pub1 E3 ubiquitin-protein ligase pub1 in Schizosaccharomyces pombe [Q92462]

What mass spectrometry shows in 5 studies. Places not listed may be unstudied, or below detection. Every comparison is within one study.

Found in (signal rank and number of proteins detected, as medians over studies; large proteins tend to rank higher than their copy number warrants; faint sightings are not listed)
* cultured cells	rank 890 of 1800 (4 studies, 710 to 970)

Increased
* thiamine (4 h, slp1 repression) vs 0 h, in fission yeast p41-nmt1:slp1 cells grown in EMM: 1.9x (n=4)
* thiamine (5 h, slp1 repression) vs 0 h, in fission yeast p41-nmt1:slp1 cells grown in EMM: 2.1x (n=4)
* thiamine (6 h, slp1 repression) vs 0 h, in fission yeast p41-nmt1:slp1 cells grown in EMM: 2.2x (n=4)

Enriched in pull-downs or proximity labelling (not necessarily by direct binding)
* Epe1-GFP pull-down vs untagged control, in anti-GFP pull-downs from Schizosaccharomyces pombe cells: 2.9x (n=3)